Title: Zinc-regulated GTPase metalloprotein activator 1B (ZNG1B), Homo sapiens [Q8IUF1]

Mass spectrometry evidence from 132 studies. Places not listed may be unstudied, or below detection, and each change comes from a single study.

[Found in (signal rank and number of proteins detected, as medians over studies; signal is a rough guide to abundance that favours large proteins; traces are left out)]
- EBC-1 cells	#1300 of 7100 (1 study)
- colorectal cancer organoids	#1500 of 6300 (2 studies, 740 to 2200)
- mammary xenograft tumor (Homo sapiens with Mus musculus)	#1800 of 8100 (1 study)
- UT-7 cells	#1800 of 5900 (1 study)
- A673 cells	#2000 of 6300 (1 study)
- A549 cells (Homo sapiens with Simian adenovirus Y25 with Severe acute respiratory syndrome coronavirus 2)	#2200 of 6400 (1 study)
- colon cancer cells	#2200 of 6100 (1 study)
- MRC-5 cells (Homo sapiens with Simian adenovirus Y25 with Severe acute respiratory syndrome coronavirus 2)	#2200 of 5900 (1 study)
- prostate cancer cells	#2900 of 9600 (1 study)
- MRC-5 cells	#2300 of 5900 (1 study)
- EGI-1 cells	#2300 of 5800 (1 study)
- sperm	#2200 of 5000 (1 study)
- Ramos cells	#2300 of 5500 (2 studies, 2200 to 2400)
- OCI cells	#1700 of 2900 (1 study)
- HT-29 cells	#2900 of 8300 (2 studies, 2200 to 3600)
- NCI-H660 cells	#3100 of 9500 (1 study)
- THP-1 cells (Homo sapiens with Mycobacterium marinum)	#1900 of 3100 (1 study)
- NB4 cells	#2600 of 6000 (1 study)
- iPSC-derived microglia	#2700 of 6500 (1 study)
- MEG-01 cells	#2900 of 7400 (1 study)
- mesenchymal stem cells	#3000 of 7500 (1 study)
- THP-1 cells	#2700 of 6100 (5 studies, 1700 to 3700)
- H4 cells	#2600 of 5100 (1 study)
- PLB-985 cells	#2800 of 5900 (1 study)
- hTERT RPE-1 cells	#3200 of 7800 (2 studies, 2600 to 3800)
- GSC456 glioblastoma stem cells	#3100 of 7000 (1 study)
- HCT116 cells	#3100 of 7000 (4 studies, 2700 to 3400)
- PANC-1 cells	#3400 of 8200 (2 studies, 2800 to 3900)
- MM6 cells	#2900 of 5900 (1 study)
- iPSC-derived cardiomyocytes	#3100 of 6500 (3 studies, 2300 to 5700)
- blood platelets	#2500 of 4100 (1 study)
- HL-60 cells	#3000 of 5700 (1 study)
- MCF7 cells	#3300 of 7200 (6 studies, 2500 to 4300)
- HMy2.C1R cells	#3500 of 7700 (1 study)
- Ewing sarcoma xenograft tumors (Homo sapiens with Mus musculus)	#3000 of 5600 (1 study)
- OCI-AML3 cells	#3100 of 6000 (1 study)
- U-87 MG cells	#3600 of 7900 (2 studies, 3500 to 3600)
- MM1 cells	#3100 of 5900 (1 study)
- OPM-2 cells	#3600 of 8100 (1 study)
- HCCLM3 cells	#3100 of 5800 (1 study)
- Mono-Mac-6 cells	#3200 of 6000 (1 study)
- AML cells	#3400 of 6600 (1 study)
- A375 cells	#3200 of 6000 (2 studies, 2500 to 4000)
- MV4-11 cells	#3200 of 6000 (1 study)
- EOL-1 cells	#3200 of 5900 (1 study)
- Kasumi-1 cells	#3200 of 5900 (1 study)
- SNU-C5 cells (Homo sapiens with Escherichia coli)	#4000 of 9100 (1 study)
- HEK293T cells	#3200 of 5600 (7 studies, 2400 to 3700)
- SUM159PT cells	#3600 of 7200 (1 study)
- OCI-AML2 cells	#3400 of 6100 (1 study)
- SNU-C5 cells	#3900 of 8000 (1 study)
- MOLM-13 cells	#3300 of 5800 (1 study)
- U937 cells	#3000 of 4900 (3 studies, 2600 to 3100)
- KG-1 cells	#3400 of 6000 (1 study)
- K562 cells	#3700 of 7100 (5 studies, 1300 to 4500)
- dermal microvascular endothelial cells	#3600 of 6700 (2 studies, 3000 to 4300)
- cultured breast cell line	#3700 of 6900 (1 study)
- colon goblet cells	#3700 of 6800 (1 study)
- tumor pericytes	#3400 of 5600 (1 study)
- PL-21 cells	#3400 of 5700 (1 study)
- cervical squamous cell carcinoma cells	#3600 of 6300 (1 study)
- LP-1 cells	#4200 of 8100 (1 study)
- colon organoids	#4000 of 7500 (1 study)
- JeKo-1 cells	#3500 of 5500 (1 study)
- astrocytes (Homo sapiens with Human immunodeficiency virus 1 with Severe acute respiratory syndrome coronavirus 2)	#3500 of 5600 (1 study)
- SKM-1 cells	#3600 of 6000 (1 study)
- OCI-AML5 cells	#3600 of 5900 (1 study)
- LM2 cells	#4000 of 7100 (1 study)
- SIG-M5 cells	#3600 of 5800 (1 study)
- bronchoalveolar lavage fluid	#3200 of 4600 (1 study)
- iPSC-derived neuronal cells	#4200 of 7600 (1 study)
- kidney	#3800 of 6400 (1 study)
- KG-1a cells	#3700 of 6000 (1 study)
- Calu-3 cells (Homo sapiens with Severe acute respiratory syndrome coronavirus 2)	#4100 of 7400 (2 studies, 3300 to 5000)
- SW620 cells	#4300 of 7900 (1 study)
- GAMG cells	#4200 of 7400 (1 study)
- MEL202 R625G-DEG cells	#4300 of 7900 (1 study)
- U2OS cells	#4200 of 7400 (3 studies, 3000 to 4700)
- RS4;11 cells	#3700 of 5800 (1 study)
- PC-3 cells	#4400 of 8300 (2 studies, 3900 to 5000)
- hESC-derived organoids	#4100 of 7200 (1 study)
- mobilized peripheral blood CD34+ cells	#4500 of 8300 (1 study)
- A549-ACE2 cells (Homo sapiens with Severe acute respiratory syndrome coronavirus 2)	#3500 of 5200 (1 study)
- COR-L24 cells	#4500 of 8500 (1 study)
- UM-UC-3 cells	#3500 of 5200 (1 study)
- SW480 cells	#4500 of 8500 (2 studies, 4100 to 5000)
- iPSC-derived neural cells	#4500 of 8300 (1 study)
- prostate cancer organoids	#4200 of 7100 (1 study)
- iPSC-derived astrocytes (Homo sapiens with JC polyomavirus)	#4300 of 7600 (1 study)
- glioma stem cells	#4200 of 7000 (1 study)
- kidney tubular epithelial cells	#4900 of 9200 (1 study)
- RKO cells	#4400 of 7400 (1 study)
- A549 cells	#4200 of 6900 (3 studies, 2200 to 5000)
- astrocytes (Homo sapiens with Severe acute respiratory syndrome coronavirus 2)	#3800 of 5600 (1 study)
- HEK293 cells	#4600 of 8200 (5 studies, 3100 to 4900)
- Merkel cell carcinoma xenograft tumor (Homo sapiens with Mus musculus)	#5400 of 11000 (1 study)
- pericytes (Homo sapiens with Human immunodeficiency virus 1 with Severe acute respiratory syndrome coronavirus 2)	#4200 of 6500 (1 study)
- pericytes (Homo sapiens with Severe acute respiratory syndrome coronavirus 2)	#4200 of 6500 (1 study)
- H441 cells	#4600 of 7700 (2 studies, 4300 to 5000)
- ML-2 cells	#4000 of 5800 (1 study)
- differentiated neural progenitor cells	#4100 of 5900 (1 study)
- HepG2 cells	#4600 of 7500 (4 studies, 2500 to 4900)
- T-REx-293 cells	#5100 of 8900 (1 study)
- HaCaT cells (Homo sapiens with Human alphaherpesvirus 1)	#4400 of 6600 (1 study)
- NCI-H929 cells	#5000 of 8500 (1 study)
- MDA-MB-468 cells	#4400 of 6700 (1 study)
- midbrain organoids	#4300 of 6300 (1 study)
- pericytes	#4400 of 6500 (1 study)
- NB1 cells	#4500 of 6700 (1 study)
- head and neck squamous cell carcinoma tumor	#5400 of 9200 (1 study)
- TT cells	#5100 of 8100 (1 study)
- CD34+ hematopoietic stem/progenitor cells	#4700 of 7000 (1 study)
- synovial membrane	#4700 of 7000 (1 study)
- Caco-2 cells	#4800 of 7400 (1 study)
- medulloblastoma	#4800 of 7200 (1 study)
- Caco-2 cells (Homo sapiens with Severe acute respiratory syndrome coronavirus 2)	#4900 of 7400 (1 study)
- PSN1 cells	#5500 of 8900 (1 study)
- leukemic stem/progenitor cells	#5200 of 7800 (1 study)
- HaCaT cells	#5100 of 7500 (2 studies, 4300 to 5800)
- MDA-MB-231 cells	#5800 of 9500 (2 studies, 5500 to 6000)
- A549 cells (Homo sapiens with Influenza A virus)	#5500 of 8600 (1 study)
- IMR-90 cells	#5500 of 8500 (1 study)
- SH-SY5Y cells	#6000 of 9400 (1 study)

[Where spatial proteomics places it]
- cytosol (UniProt gives nucleus)	CFBE41o- cells

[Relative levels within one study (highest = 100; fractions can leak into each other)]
- LCC2 cells 100, HCC1569 cells 77, HCC70 cells 76, HCC1937 cells 70, down to SK-BR-3 cells 41
- UT-7 cells 100, NB4 cells 55, PLB-985 cells 45, MM6 cells 44, down to HEL92.1.7 cells 9

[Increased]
- HIV-1 and SARS-CoV-2 co-infection vs mock [primary human brain astrocytes cultured from healthy cortical tissue]: 1.7× (n=3)
- SARS-CoV-2 infection (24 h) vs mock [human Calu-3 cells]: 1.6× (n=3)
- large cell neuroendocrine carcinoma vs adenocarcinoma [early-stage non-small cell lung cancer tumours]: 1.3× (n=10)
- day 18 vs day 0 of neuronal induction, 3D culture [human ReNcell neural stem cells differentiated into neurons]: 1.3× (n=2)

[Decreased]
- chronic heat stress 39 °C for 1 day vs 37 °C, wild type [human HEK293T cells]: 2× (n=3)
- chronic heat stress 39 °C for 4 days vs 37 °C, wild type [human HEK293T cells]: 1.6× (n=3)
- chronic heat stress 39 °C for 1 day vs 37 °C, Hsp90α knockout [human HEK293T cells]: 1.7× (n=3)
- chronic heat stress 39 °C for 4 days vs 37 °C, Hsp90α knockout [human HEK293T cells]: 1.8× (n=3)
- chronic heat stress 39 °C for 1 day vs 37 °C, Hsp90β knockout [human HEK293T cells]: 1.5× (n=3)
- 10 mM FAC with copper vs untreated [human Huh7 hepatoma cells]: 1.6× (n=4)
- DMAG-17 (3 days) vs untreated [proliferative early-passage human IMR90 lung fibroblasts]: 1.8× (n=3)
- Ngn2-induced neurons (18 days) vs hiPSCs [human hiPSC-derived Ngn2-induced neurons vs human hiPSCs]: 4.2× (n=2)
- day 6 vs day 0 of neuronal differentiation [H9 human embryonic stem cells differentiating into induced neurons by NGN2 induction]: 1.3× (n=2)
- palbociclib (7 days) vs DMSO, in serum-containing medium [human MDA-MB-231 breast cancer cells]: 1.3× (n=2)
- RMC-7977 (168 h) vs DMSO [human PANC-1 pancreatic cancer cells]: 1.5× (n=3)
- 500 nM brequinar (7 days) vs DMSO [human PaTu-8902 pancreatic cancer cells]: 1.5× (n=3)
- PMA-differentiated M0 macrophages vs undifferentiated THP-1 monocytes [PMA-differentiated human THP-1 macrophages vs human THP-1 cells]: 1.8× (n=3)
- DON vs untreated [human U1 promonocytic cells latently infected with HIV-1]: 1.5× (n=3)
- DON plus prostratin vs untreated [human U937 promonocytic cells]: 1.4× (n=3)

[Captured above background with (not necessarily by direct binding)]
- TwinStrep-AMPK alpha1 pull-down vs vector control pull-down [Strep affinity pull-downs from human HEK293T cells]: quantified only in AMPK alpha1 bait (n=3)

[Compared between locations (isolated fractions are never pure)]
- nuclear fraction vs cytoplasmic fraction [Homo sapiens HEK293F cells]: 2.8× lower (n=4)